**TRAPPC13 – Trafficking protein particle complex subunit 13, Sus scrofa [A0A4X1USF1]**

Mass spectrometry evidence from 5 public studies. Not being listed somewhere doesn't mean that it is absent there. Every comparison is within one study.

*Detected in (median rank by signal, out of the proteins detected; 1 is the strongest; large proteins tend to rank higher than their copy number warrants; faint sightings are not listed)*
caudate nucleus | rank 2700 of 5100 (1 study)
pancreas | rank 3400 of 6500 (2 studies, 2800 to 4000)
pituitary gland | rank 3700 of 6400 (1 study)
pancreatic ductal organoids | rank 4300 of 8300 (1 study)